## Caenorhabditis elegans ced-7 (ABC transporter ced-7)

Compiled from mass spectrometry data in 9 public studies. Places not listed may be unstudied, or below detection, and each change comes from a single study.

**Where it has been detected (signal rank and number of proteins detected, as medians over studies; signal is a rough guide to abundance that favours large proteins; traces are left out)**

- young adult [no. 2100 of 5200 (2 studies, 1400 to 2800)]
- dauer larva [no. 2000 of 3100 (1 study)]
- whole animal [no. 3300 of 6000 (1 study)]
- whole body [no. 3200 of 5300 (1 study)]
- L4 larva [no. 3800 of 6000 (1 study)]
- whole organism [no. 3600 of 5300 (1 study)]

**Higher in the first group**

- day 6 vs day 0, wild type [insoluble protein aggregates from Caenorhabditis elegans]: 1.7-fold (n=3)
- adult day 12 vs adult day 2, both control RNAi [whole adult Caenorhabditis elegans worms fed E. coli HT115]: 2-fold (n=5)

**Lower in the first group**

- L3 larvae (exiting dauer) vs dauer larvae [whole daf-2(e1370) mutant Caenorhabditis elegans larvae]: 5.6-fold (n=3)

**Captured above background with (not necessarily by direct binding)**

- SUTU-7::TurboID pull-down vs rab-3 promoter TurboID control pull-down [streptavidin pull-downs from whole-worm lysates of Caenorhabditis elegans]: 230-fold (n=3)